Mus musculus Sgcg – Gamma-sarcoglycan [P82348]

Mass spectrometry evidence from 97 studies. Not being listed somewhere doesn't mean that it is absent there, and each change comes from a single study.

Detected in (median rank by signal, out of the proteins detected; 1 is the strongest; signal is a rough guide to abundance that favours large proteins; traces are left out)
* aortic root; #330 of 2400 (1 study)
* thoracic aorta; #720 of 7900 (1 study)
* left ventricle; #600 of 4700 (6 studies, 400 to 1400)
* left atrium; #740 of 5300 (2 studies, 450 to 1000)
* cardiomyocytes; #440 of 1800 (3 studies, 410 to 1700)
* right atrium; #780 of 5500 (2 studies, 440 to 1100)
* right ventricle; #740 of 4800 (4 studies, 400 to 1200)
* triceps brachii muscle; #530 of 2000 (1 study)
* superior mesenteric artery; #610 of 2400 (1 study)
* soleus muscle; #820 of 4200 (7 studies, 400 to 1500)
* gastrocnemius muscle; #750 of 3100 (6 studies, 590 to 1200)
* tibialis anterior muscle; #620 of 2000 (3 studies, 510 to 890)
* skeletal muscle fibers; #540 of 1500 (3 studies, 230 to 550)
* heart; #890 of 3400 (35 studies, middle half 750 to 1300)
* skeletal muscle; #920 of 3600 (13 studies, middle half 780 to 1400)
* extensor digitorum longus muscle; #940 of 3400 (2 studies, 870 to 1000)
* aorta; #980 of 3600 (5 studies, 290 to 2300)
* quadriceps muscle; #990 of 3100 (3 studies, 890 to 1400)
* heart infarct border zone; #990 of 2900 (1 study)
* heart left ventricle; #1100 of 2900 (7 studies, 770 to 1600)
* muscle; #1300 of 3500 (2 studies, 880 to 1700)
* C2C12 myotubes; #1800 of 5300 (2 studies, 1300 to 2200)
* flexor digitorum brevis muscle; #1000 of 1700 (1 study)
* rectus femoris muscle; #1400 of 2700 (1 study)
* tendon; #1800 of 3600 (1 study)
* muscle-tendon junction; #1800 of 3400 (1 study)
* diaphragm; #2900 of 6100 (1 study)
* stomach; #4200 of 7700 (1 study)
* lung; #3900 of 6300 (5 studies, 2600 to 4400)

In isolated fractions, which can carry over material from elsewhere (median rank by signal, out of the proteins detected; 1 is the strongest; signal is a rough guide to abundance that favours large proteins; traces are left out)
* skeletal muscle, insoluble fraction; #420 of 1800 (1 study)
* skeletal muscle, soluble fraction; #730 of 3100 (1 study)
* heart, membranes; #960 of 3800 (2 studies, 550 to 1400)

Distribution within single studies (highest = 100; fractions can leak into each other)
* heart 100, skeletal muscle 44, stomach 15, lung 11

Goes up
* ERK inhibitor (24 h) vs DMSO [primary myoblasts isolated from mouse gastrocnemius muscle and expanded in culture]: 13x (n=3)

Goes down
* high-fat diet vs normal chow diet [aorta arch of adult male Ldlr-/- mice]: 1.7x (n=5)
* high-fat diet vs regular chow diet, 6 months [aorta of Ldlr-deficient mice]: 2.5x (n=4)
* sorafenib vs DMSO [C2C12 mouse myotubes]: 1.5x (n=3)